== Saccharomyces cerevisiae PET54 (Protein PET54) ==

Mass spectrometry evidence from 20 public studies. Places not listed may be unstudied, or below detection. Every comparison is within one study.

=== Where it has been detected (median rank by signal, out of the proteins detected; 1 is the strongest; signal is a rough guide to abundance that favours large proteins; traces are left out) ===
• cultured cells  no. 2500 of 4200 (9 studies, middle half 2400 to 2800)

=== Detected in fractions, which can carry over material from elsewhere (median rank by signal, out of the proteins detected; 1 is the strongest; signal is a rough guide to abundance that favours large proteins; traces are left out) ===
• cultured cells, mitochondria  no. 390 of 1400 (3 studies, 270 to 1200)

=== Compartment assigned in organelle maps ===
• mitochondrion  yeast cells

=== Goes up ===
• wild-type Saccharomyces cerevisiae cells grown in SCD medium | tunicamycin (4 h) vs untreated | 2.7× (n=4)
• Saccharomyces cerevisiae anchor-away strain cells | 42 °C for 30 min vs 25 °C, Hsf1-depleted Msn2/4-deleted cells | 2.1× (n=3)
• whole-cell homogenate of Saccharomyces cerevisiae (strain SSY122) cells grown in SCD medium | 8 mM DTT (2 h) vs untreated | 3× (n=3)
• whole-cell homogenate of Saccharomyces cerevisiae (strain SSY122) cells grown in SCD medium | 2 ug/ml tunicamycin (3 h) vs untreated | 4.5× (n=3)
• Saccharomyces cerevisiae cells | ethanol vs glucose as carbon source, wild type | quantified only in WT ethanol (n=4)

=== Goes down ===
• Saccharomyces cerevisiae cells | 2 h recovery vs YPE growth, wild type | 1.6× (n=3)

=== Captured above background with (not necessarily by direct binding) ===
• cytosol fraction of Saccharomyces cerevisiae enriched for sterol-binding proteins, captured with photoreactive clickable cholesterol | UV-crosslinked photoreactive cholesterol pull-down vs non-crosslinked control | 5.2× (n=4)
• streptavidin pull-downs of desthiobiotin-labeled proteins from Saccharomyces cerevisiae cells | DestniID-Odc1 proximity labeling vs empty-vector control | 2.5× (n=3)
• anti-FLAG pull-downs from lysed mitochondria of Saccharomyces cerevisiae | Phb2-FLAG pull-down vs untagged wild-type control, LDS elution | 2.7× (n=3)